## Proteome of Streptomyces coelicolor chromosome-change strain 2H1A versus wild type (rows 1–265 of 531)

Streptomyces coelicolor colonies spontaneously produce sub-populations with large chromosomal deletions and amplifications, often at the ends of the linear chromosome. These strains secrete more antibiotics but are less fit. Strain 2H1A, one such isolate, and the wild type were grown as colonies on soya flour–mannitol agar for five days, and their whole-colony proteomes were compared.

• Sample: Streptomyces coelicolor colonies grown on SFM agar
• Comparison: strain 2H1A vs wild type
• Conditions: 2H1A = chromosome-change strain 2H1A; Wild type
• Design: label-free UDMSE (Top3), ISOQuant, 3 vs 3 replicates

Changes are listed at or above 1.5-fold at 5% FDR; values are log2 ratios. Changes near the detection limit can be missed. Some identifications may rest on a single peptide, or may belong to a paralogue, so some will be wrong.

Of 2040 proteins tested, 257 were higher and 274 lower in “2H1A” than in “Wild type”.

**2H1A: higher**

| id | name | log2 ratio | consistent replicates | q |
| --- | --- | --- | --- | --- |
| SCO5078 |  | +5.5 | 3/3 | 9e-06 |
| SCO5087 | Actinorhodin polyketide putative beta-ketoacyl synthase 1 | +5.5 | 3/3 | 7e-07 |
| SCO5088 | Actinorhodin polyketide putative beta-ketoacyl synthase 2 | +5.4 | 3/3 | 7e-07 |
| SCO0795 | Elongation factor G-binding protein C-terminal treble-clef zinc-finger domain-containing protein | +4.8 | 3/3 | 1e-06 |
| SCO5090 | Actinorhodin polyketide synthase bifunctional cyclase/dehydratase | +4.8 | 3/3 | 2e-06 |
| SCO5081 |  | +4.8 | 3/3 | 3e-05 |
| actIII | Putative ketoacyl reductase | +4.7 | 3/3 | 1e-06 |
| SCO5080 |  | +4.7 | 3/3 | 7e-07 |
| SCO5073 | Oxidoreductase | +4.1 | 3/3 | 1e-06 |
| SCO5071 | Hydroxylacyl-CoA dehydrogenase | +4.0 | 3/3 | 8e-06 |
| SCO6281 | FAD-binding protein | +3.9 | 3/3 | 5e-05 |
| SCO5072 | Hydroxylacyl-CoA dehydrogenase | +3.7 | 3/3 | 5e-05 |
| SCO5079 |  | +3.5 | 3/3 | 7e-07 |
| SCO6282 | 3-oxoacyl-[acyl-carrier protein] reductase | +3.3 | 3/3 | 2e-05 |
| SCO5075 |  | +3.2 | 3/3 | 1e-06 |
| SCO0229 | Oxidoreductase (Putative secreted protein) | +3.1 | 3/3 | 2e-05 |
| SCO0394 | PIG-L family deacetylase | +3.1 | 3/3 | 2e-05 |
| SCO0930 | Lipoprotein | +2.9 | 3/3 | 1e-06 |
| SCO6277 | Epoxide hydrolase | +2.9 | 3/3 | 0.0001 |
| SCO5074 | Dehydratase | +2.9 | 3/3 | 2e-06 |
| actVB | Actinorhodin polyketide dimerase | +2.6 | 3/3 | 9e-06 |
| SCO3835 | Dehydrogenase | +2.6 | 3/3 | 1e-06 |
| SCO6834 |  | +2.5 | 3/3 | 0.0002 |
| SCO6566 | ROK family protein | +2.4 | 3/3 | 2e-06 |
| SCO1661 | Glycerol-3-phosphate dehydrogenase | +2.4 | 3/3 | 0.0005 |
| SCO0199 | Alcohol dehydrogenase | +2.2 | 3/3 | 0.002 |
| SCO5809 | Hydrolase | +2.2 | 3/3 | 0.0002 |
| SCO3834 | 3-Hydroxyacyl-CoA dehydrogenase | +2.1 | 3/3 | 2e-06 |
| SCO6283 | NAD(P)-binding domain-containing protein | +2.1 | 3/3 | 0.003 |
| SCO2592 | Exopolysaccharide phosphotransferase SCO2592 | +2.1 | 3/3 | 3e-05 |
| SCO6279 | Diaminobutyrate-pyruvate aminotransferase | +2.0 | 3/3 | 0.0001 |
| SCO3092 | Oxidoreductase | +2.0 | 3/3 | 0.0001 |
| SCO2470 | Deoxyguanosinetriphosphate triphosphohydrolase-like protein | +2.0 | 3/3 | 0.02 |
| SCO1373 | Glutamate--cysteine ligase | +2.0 | 3/3 | 4e-05 |
| SCO6276 | Secreted protein | +1.9 | 3/3 | 0.0002 |
| SCO3007 | Winged helix-turn-helix domain-containing protein | +1.9 | 3/3 | 0.02 |
| SCO3945 |  | +1.9 | 3/3 | 0.0009 |
| SCO7221 | Polyketide synthase | +1.8 | 3/3 | 0.0004 |
| SCO1841 | VOC domain-containing protein | +1.8 | 3/3 | 2e-05 |
| SCO5077 |  | +1.8 | 3/3 | 1e-06 |
| SCO4030 | Lipid/polyisoprenoid-binding YceI-like domain-containing protein | +1.8 | 3/3 | 0.0008 |
| SCO7271 | Ion channel subunit | +1.8 | 3/3 | 6e-05 |
| SCO0382 | GDP-mannose 6-dehydrogenase | +1.8 | 3/3 | 0.0006 |
| SCO1571 | Pyridoxamine 5'-phosphate oxidase N-terminal domain-containing protein | +1.8 | 3/3 | 0.0003 |
| SCO6652 | Methyltransferase domain-containing protein | +1.7 | 3/3 | 8e-05 |
| SCO6264 | Reductase | +1.7 | 3/3 | 0.001 |
| SCO2164 | Integral membrane efflux protein | +1.7 | 3/3 | 3e-05 |
| SCO1113 | Glycosyl hydrolase | +1.7 | 3/3 | 6e-05 |
| SCO5251 |  | +1.7 | 3/3 | 0.002 |
| SCO3097 | Secreted protein | +1.7 | 3/3 | 0.0001 |
| SCO0392 | Methyltransferase | +1.7 | 3/3 | 0.0002 |
| SCO4873 | Class I SAM-dependent methyltransferase | +1.7 | 3/3 | 0.0008 |
| SCO1366 | Transcription regulator PadR N-terminal domain-containing protein | +1.7 | 3/3 | 0.0002 |
| SCO0848 | Oxidoreductase | +1.6 | 3/3 | 0.0008 |
| SCO0393 | Transferase | +1.6 | 3/3 | 2e-05 |
| actII-2 | Probable actinorhodin transporter | +1.6 | 3/3 | 2e-05 |
| SCO5166 | RNA helicase | +1.6 | 3/3 | 2e-05 |
| SCO6621 | Pyrrolo-quinoline quinone repeat domain-containing protein | +1.6 | 3/3 | 5e-05 |
| SCO2494 | Pyruvate, phosphate dikinase | +1.6 | 3/3 | 2e-05 |
| SCO4164 |  | +1.5 | 3/3 | 0.0001 |
| SCO5952 | Membrane protein | +1.5 | 3/3 | 9e-05 |
| SCO5747 | Regulatory protein | +1.5 | 3/3 | 9e-05 |
| SCO0888 | Secreted protein | +1.5 | 3/3 | 0.0001 |
| tal1 | Transaldolase 1 | +1.5 | 3/3 | 0.002 |
| SCO1801 | Two component response regulator | +1.5 | 3/3 | 0.0003 |
| SCO6265 |  | +1.5 | 3/3 | 0.0001 |
| SCO4246 | Gp5/Type VI secretion system Vgr protein OB-fold domain-containing protein | +1.5 | 3/3 | 0.01 |
| SCO0387 | Bi-domain oxidoreductase | +1.4 | 3/3 | 3e-05 |
| SCO2913 | CysO-cysteine peptidase | +1.4 | 3/3 | 0.005 |
| SCO4651 | Putative lipoprotein SCO4651 | +1.4 | 3/3 | 0.0002 |
| SCO5101 | SPOR domain-containing protein | +1.4 | 3/3 | 0.004 |
| SCO7412 | Pyruvate dehydrogenase (Pyruvate oxidase) | +1.4 | 3/3 | 3e-05 |
| SCO2847 | Oxidoreductase | +1.4 | 3/3 | 0.0004 |
| SCO3048 | Membrane protein | +1.4 | 3/3 | 3e-05 |
| SCO0644 |  | +1.3 | 3/3 | 0.0003 |
| SCO0242 | VOC domain-containing protein | +1.3 | 3/3 | 0.01 |
| SCO0383 | Glycosyltransferase subfamily 4-like N-terminal domain-containing protein | +1.3 | 3/3 | 0.0002 |
| SCO0563 | WGR domain-containing protein | +1.3 | 3/3 | 0.005 |
| actII-3 | Putative membrane protein ActII-3 | +1.3 | 3/3 | 3e-05 |
| SCO4031 | Integral membrane transport protein | +1.3 | 3/3 | 0.0009 |
| SCO1289 | GntR-family regulatory protein | +1.3 | 3/3 | 9e-05 |
| SCO0324 | Secreted protein | +1.3 | 3/3 | 0.007 |
| SCO7267 | VOC domain-containing protein | +1.3 | 3/3 | 0.001 |
| SCO1836 |  | +1.2 | 3/3 | 0.0004 |
| SCO5300 | DUF3291 domain-containing protein | +1.2 | 3/3 | 0.005 |
| SCO2217 | Secreted protein | +1.2 | 3/3 | 0.002 |
| SCO2065 | DUF2252 domain-containing protein | +1.2 | 3/3 | 9e-05 |
| nadA | Quinolinate synthase | +1.2 | 3/3 | 0.0002 |
| SCO2594 | Exopolysaccharide phosphotransferase SCO2594 | +1.2 | 3/3 | 0.007 |
| SCO6811 | Secreted protein | +1.2 | 3/3 | 0.002 |
| SCO5082 |  | +1.2 | 3/3 | 0.01 |
| SCO5389 | Uncharacterized protein | +1.2 | 3/3 | 0.02 |
| SCO0256 | diacetyl reductase [(S)-acetoin forming] | +1.2 | 3/3 | 0.004 |
| SCO3194 | Lipoprotein | +1.2 | 3/3 | 0.02 |
| SCO7269 | DinB-like domain-containing protein | +1.2 | 3/3 | 9e-05 |
| SCO0400 | Epimerase | +1.2 | 3/3 | 0.0004 |
| pdxH | Pyridoxine/pyridoxamine 5'-phosphate oxidase | +1.2 | 3/3 | 0.001 |
| SCO0923 | succinate dehydrogenase | +1.2 | 3/3 | 0.03 |
| SCO2015 | Nucleotidase | +1.1 | 3/3 | 0.0003 |
| SCO6206 | Putative hydroxypyruvate isomerase | +1.1 | 3/3 | 0.003 |
| SCO1937 |  | +1.1 | 3/3 | 6e-05 |
| uvrB | UvrABC system protein B | +1.1 | 3/3 | 0.0002 |
| SCO2999 | Uncharacterized protein | +1.1 | 3/3 | 5e-05 |
| SCO6084 | DNA polymerase | +1.1 | 3/3 | 0.004 |

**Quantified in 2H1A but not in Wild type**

| gene | name | replicates detected |
| --- | --- | --- |
| SCO0329 | Esterase | 3/3 |
| SCO0428 | TetR family transcriptional regulator | 3/3 |
| SCO5089 | Actinorhodin polyketide synthase acyl carrier protein | 3/3 |
| SCO6286 | Regulatory protein | 3/3 |
| SCO6824 | Phosphonopyruvate decarboxylase | 3/3 |
| SCO2440 | Transcriptional regulator | 3/3 |
| SCO1782 | Membrane protein | 3/3 |
| actII-4 | Probable actinorhodin operon activatory protein | 3/3 |
| SCO1555 | Methyltransferase | 3/3 |
| SCO0960 | Hydrolase (Putative secreted protein) | 3/3 |
| SCO3229 | 4-hydroxyphenylpyruvic acid dioxygenase | 3/3 |
| SCO6019 | Uncharacterized protein | 3/3 |
| SCO1803 | Oxidoreductase | 3/3 |
| SCO4084 | Bacterial SCP orthologue domain-containing protein | 3/3 |
| SCO6607 | SAM-dependent methyltransferase | 3/3 |
| SCO0723 | Nucleoside/nucleotide kinase family protein | 3/3 |
| SCO6284 | Decarboxylase | 3/3 |
| SCO1905 | TROVE domain-containing protein | 3/3 |
| SCO1086 | Transglutaminase-like domain-containing protein | 3/3 |
| SCO2257 | ABC-type xenobiotic transporter | 3/3 |
| SCO6211 | Uricase | 3/3 |
| SCO1574 | FMN-binding domain-containing protein | 3/3 |
| SCO0335 | Secreted protein | 3/3 |

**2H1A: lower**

| gene | protein name | log2 ratio | consistent replicates | q |
| --- | --- | --- | --- | --- |
| SCO7657 | Secreted protein | -5.3 | 3/3 | 0.001 |
| SCO7443 |  | -4.4 | 3/3 | 0.0008 |
| SCO7590 |  | -4.2 | 3/3 | 7e-06 |
| SCO7699 | Nucleotide-binding protein | -4.1 | 3/3 | 1e-06 |
| SCO7511 |  | -3.9 | 2/2 | 4e-05 |
| SCO7453 | Secreted protein | -3.8 | 3/3 | 0.0009 |
| SCO3487 | Hydrolase | -3.8 | 2/2 | 0.0007 |
| SCO7404 | SAM-dependent methyltransferase | -3.5 | 3/3 | 1e-06 |
| SCO6440 | Putative (5-formylfuran-3-yl)methyl phosphate synthase | -3.4 | 3/3 | 3e-05 |
| SCO7701 | Geranyl diphosphate 2-C-methyltransferase | -3.3 | 3/3 | 5e-05 |
| SCO3486 | 3,6-anhydro-alpha-L-galactose dehydrogenase | -3.2 | 3/3 | 2e-05 |
| SCO6513 | Peptide chain release factor 1 | -3.1 | 2/2 | 6e-05 |
| SCO3484 | Secreted sugar-binding protein | -3.0 | 3/3 | 2e-06 |
| SCO3481 | Glycosyl hydrolase | -2.7 | 3/3 | 6e-05 |
| cyc2 | Germacradienol/geosmin synthase | -2.6 | 3/3 | 1e-06 |
| SCO5317 | Putative polyketide beta-ketoacyl synthase 2 | -2.6 | 3/3 | 4e-05 |
| SCO5270 | AAA+ ATPase domain-containing protein | -2.6 | 3/3 | 9e-06 |
| htpG | Chaperone protein HtpG | -2.6 | 3/3 | 0.0003 |
| SCO0792 | NAD-dependent epimerase/dehydratase domain-containing protein | -2.5 | 3/3 | 0.0003 |
| SCO0919 | PRC and DUF2382 domain-containing protein | -2.4 | 3/3 | 0.002 |
| SCO5756 | Ferritin/DPS domain-containing protein | -2.4 | 2/2 | 0.003 |
| SCO4298 | Carboxylic ester hydrolase | -2.3 | 3/3 | 0.0006 |
| SCO5321 | Putative polyketide hydroxylase | -2.3 | 3/3 | 0.0001 |
| SCO5716 | Peptide transport system secreted peptide binding protein | -2.1 | 3/3 | 1e-06 |
| SCO4399 | Transcriptional regulator | -2.1 | 3/3 | 2e-06 |
| SCO0247 | Sporulation protein | -2.0 | 3/3 | 5e-05 |
| SCO7481 | Co-chaperone DjlA N-terminal domain-containing protein | -2.0 | 3/3 | 0.0003 |
| SCO6324 | Hydrolase | -2.0 | 3/3 | 9e-05 |
| SCO0284 | Alpha-galactosidase | -1.9 | 3/3 | 0.0001 |
| SCO5318 | Putative polyketide beta-ketoacyl synthase 1 | -1.9 | 2/2 | 0.0002 |
| SCO7310 | Regulatory protein | -1.9 | 3/3 | 0.0001 |
| SCO6497 |  | -1.9 | 3/3 | 0.0006 |
| SCO5834 | Membrane protein | -1.9 | 3/3 | 2e-06 |
| SCO6375 | Secreted protein | -1.8 | 3/3 | 3e-05 |
| SCO6199 | Secreted esterase | -1.8 | 3/3 | 5e-05 |
| SCO2138 | Uncharacterized protein | -1.8 | 3/3 | 3e-05 |
| hpd | 4-hydroxyphenylpyruvate dioxygenase | -1.8 | 3/3 | 0.0003 |
| SCO6409 |  | -1.8 | 3/3 | 0.0004 |
| SCO2348 | Secreted protein | -1.7 | 2/2 | 0.0006 |
| SCO5319 | 16.7 kDa protein in whiE locus | -1.6 | 3/3 | 0.01 |
| SCO3780 | Sugar hydrolase | -1.6 | 3/3 | 2e-05 |
| SCO5661 | GP-PDE domain-containing protein | -1.5 | 3/3 | 0.006 |
| SCO3485 | LacI-family transcriptional regulator | -1.5 | 3/3 | 3e-05 |
| SCO5320 | 42.8 kDa protein in whiE locus | -1.5 | 3/3 | 0.0002 |
| SCO4339 | Reductase | -1.5 | 3/3 | 2e-05 |
| SCO2795 | Sugar binding secreted protein | -1.5 | 3/3 | 3e-05 |
| SCO7617 | SAM-dependent methyltransferase | -1.5 | 3/3 | 0.0001 |
| SCO7319 | Oxidoreductase | -1.5 | 3/3 | 8e-05 |
| SCO6963 | Lipoprotein | -1.4 | 3/3 | 9e-05 |
| SCO5605 | Uncharacterized protein | -1.4 | 3/3 | 0.0004 |
| SCO5995 | Secreted protein | -1.4 | 3/3 | 1e-05 |
| SCO6590 | Secreted esterase | -1.4 | 3/3 | 0.002 |
| SCO1931 | Nucleotidyltransferase | -1.4 | 3/3 | 0.004 |
| SCO0201 | Integral membrane protein SCJ12.13c | -1.4 | 3/3 | 0.0003 |
| SCO5783 | RCK C-terminal domain-containing protein | -1.4 | 3/3 | 0.002 |
| sapA | Spore-associated protein A | -1.4 | 3/3 | 9e-05 |
| SCO2884 | biflaviolin synthase | -1.4 | 3/3 | 5e-05 |
| SCO2523 | CobQ/CobB/MinD/ParA nucleotide binding domain-containing protein | -1.4 | 3/3 | 0.0004 |
| SCO2192 | Regulator | -1.4 | 3/3 | 0.0002 |
| SCO2365 | Tellurium resistance | -1.4 | 3/3 | 0.0001 |
| SCO4854 | Integral membrane protein | -1.3 | 3/3 | 0.0008 |
| SCO5268 | Trypsin-co-occurring domain-containing protein | -1.3 | 3/3 | 0.0006 |
| SCO1172 | N-acetylmuramoyl-L-alanine amidase | -1.3 | 3/3 | 8e-05 |
| SCO3008 | Two-component system response regulator | -1.3 | 3/3 | 3e-05 |
| SCO0591 | Lysozyme | -1.3 | 3/3 | 9e-05 |
| SCO2521 | Uncharacterized protein | -1.3 | 3/3 | 0.0001 |
| SCO1192 | DUF779 domain-containing protein | -1.3 | 3/3 | 0.0002 |
| hmgA | Homogentisate 1,2-dioxygenase | -1.3 | 3/3 | 8e-05 |
| SCO5248 | N-acetylmuramoyl-L-alanine amidase domain-containing protein | -1.3 | 3/3 | 0.0003 |
| SCO0585 |  | -1.3 | 2/2 | 0.02 |
| SCO5275 | ATP/GTP binding protein | -1.3 | 3/3 | 2e-05 |
| SCO2816 | Luciferase-like domain-containing protein | -1.3 | 3/3 | 0.0002 |
| nuoF | NADH-quinone oxidoreductase subunit F | -1.2 | 3/3 | 5e-05 |
| SCO6408 |  | -1.2 | 3/3 | 0.0004 |
| SCO2451 |  | -1.2 | 3/3 | 0.001 |
| gvpA2 | Gas vesicle protein A2 | -1.2 | 3/3 | 0.002 |
| SCO4412 | Regulatory protein | -1.2 | 2/2 | 0.0007 |
| SCO1756 | Uncharacterized protein | -1.2 | 3/3 | 0.002 |
| SCO7371 | Hemerythrin-like domain-containing protein | -1.2 | 3/3 | 0.0008 |
| SCO6029 | Two-component regulator | -1.2 | 3/3 | 0.0004 |
| SCO6763 | Polyprenyl synthatase | -1.2 | 3/3 | 0.004 |
| SCO5235 | Sugar hydrolase | -1.2 | 2/2 | 0.01 |
| SCO0740 | Hydrolase | -1.2 | 3/3 | 0.01 |
| SCO0586 |  | -1.1 | 3/3 | 0.005 |
| SCO2103 |  | -1.1 | 2/2 | 0.001 |
| SCO5819 | Sporulation transcription factor, WhiH | -1.1 | 3/3 | 0.0007 |
| SCO6457 | Beta-galactosidase | -1.1 | 3/3 | 0.002 |
| SCO7255 | Chemotaxis protein | -1.1 | 3/3 | 0.002 |
| SCO5988 | DUF6299 domain-containing protein | -1.1 | 3/3 | 0.0004 |
| SCO0208 | Pyruvate, phosphate dikinase | -1.1 | 3/3 | 0.0006 |
| SCO4559 | Electron transfer oxidoreductase | -1.1 | 3/3 | 0.002 |
| SCO6197 | Secreted protein | -1.1 | 3/3 | 0.002 |
| SCO5561 | Transcription regulator AsnC/Lrp ligand binding domain-containing protein | -1.1 | 3/3 | 0.01 |
| SCO0932 | Integral membrane protein | -1.1 | 3/3 | 5e-05 |
| SCO3806 | DUF2867 domain-containing protein | -1.1 | 3/3 | 0.001 |
| SCO2471 | Secreted protein | -1.1 | 3/3 | 0.002 |
| def4 | Peptide deformylase 4 | -1.1 | 3/3 | 0.0004 |
| thrB | Homoserine kinase | -1.1 | 3/3 | 0.001 |
| SCO1013 | Mut-like protein | -1.1 | 3/3 | 0.002 |
| SCO6611 | Pyridoxamine 5'-phosphate oxidase N-terminal domain-containing protein | -1.1 | 3/3 | 0.0001 |
| SCO5315 | Putative polyketide cyclase | -1.1 | 3/3 | 0.0005 |
| SCO0638 | Lipoprotein | -1.1 | 3/3 | 0.01 |
| SCO2524 | Uncharacterized protein | -1.1 | 3/3 | 3e-05 |
| SCO0498 | L-lysine N6-monooxygenase MbtG | -1.0 | 3/3 | 0.01 |

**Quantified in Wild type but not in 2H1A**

| gene | description | replicates detected |
| --- | --- | --- |
| SCO7510 |  | 3/3 |
| SCO7647 | Calcium binding protein | 3/3 |
| SCO7452 | O-methyltransferase | 3/3 |
| SCO7730 | N-acetyltransferase domain-containing protein | 3/3 |
| SCO7451 | ABM domain-containing protein | 3/3 |
| SCO7700 | 2-methylisoborneol synthase | 3/3 |
| SCO7399 | Possible binding-protein-dependent transport lipoprotein | 3/3 |
| SCO7455 | Isochorismatase | 3/3 |
| SCO3477 | 2-deoxy-scyllo-inosamine dehydrogenase | 3/3 |
| SCO7372 | DoxX family protein | 3/3 |
| SCO7573 | Anti-sigma factor antagonist | 3/3 |
| SCO7359 | Hydrolase | 3/3 |
| SCO7630 | Isomerase | 3/3 |
| glgB2 | 1,4-alpha-glucan branching enzyme GlgB 2 | 3/3 |
| SCO3688 | Coenzyme Q-binding protein COQ10 START domain-containing protein | 3/3 |
| SCO0061 | Glycoside hydrolase family 125 protein | 3/3 |
| SCO4444 | Glutathione peroxidase | 3/3 |
| SCO7338 |  | 3/3 |
| SCO4544 | Histidine kinase/HSP90-like ATPase domain-containing protein | 3/3 |
| SCO1293 | GNAT family N-acetyltransferase | 3/3 |
| SCO7524 | Coenzyme Q-binding protein COQ10 START domain-containing protein | 3/3 |
| SCO2823 | Decarboxylase | 3/3 |
| SCO6758 | ABC transporter ATP-binding component | 3/3 |
| SCO7632 | GlcNAc-PI de-N-acetylase | 3/3 |
| SCO0179 | Zinc-containing dehydrogenase | 3/3 |
| SCO6675 | DNA-binding protein | 3/3 |
| SCO0143 | Membrane protein | 3/3 |
| SCO0192 | Oxidoreductase | 3/3 |
| SCO0137 | Ascorbate-specific PTS system EIIA component | 3/3 |
| SCO4756 | YCII-related domain-containing protein | 3/3 |
| SCO4398 | DNA primase/polymerase bifunctional N-terminal domain-containing protein | 3/3 |
| SCO6821 | CTP synthase (glutamine hydrolyzing) | 3/3 |
| SCO6496 | Dehydrogenase | 3/3 |
| SCO4739 | Lipoprotein | 3/3 |

Proteins of the actinorhodin polyketide cluster (SCO5071–SCO5090, actIII, actVB) are raised up to about 44-fold, and the pathway activator actII-4 and the acyl carrier protein SCO5089 are detected only in the mutant. Many proteins encoded near the right chromosome end (SCO7xxx), including the 2-methylisoborneol synthase SCO7700, are not detected in the mutant or are strongly reduced, as expected if that region is lost. Geosmin synthase (cyc2) is also lower. 2H1A is a single spontaneous isolate and may carry other changes besides its chromosome rearrangement.